Conserved hypothetical alanine rich secreted protein (MMAR_5453), Mycobacterium marinum

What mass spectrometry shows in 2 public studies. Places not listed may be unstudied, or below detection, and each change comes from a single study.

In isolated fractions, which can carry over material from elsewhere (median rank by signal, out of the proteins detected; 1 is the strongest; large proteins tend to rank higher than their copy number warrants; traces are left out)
  cultured cells, culture medium	no. 150 of 1800 (1 study)
  cultured cells, cell surface	no. 320 of 1500 (1 study)

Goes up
  surface-associated protein fraction (Genapol X-080 extract) of Mycobacterium marinum cultures | pecA deletion vs wild type | 11× (n=3)
  surface-associated protein fraction (Genapol X-080 extract) of Mycobacterium marinum cultures | pecA/pecB/pecC triple frameshift mutant vs wild type | 14× (n=3)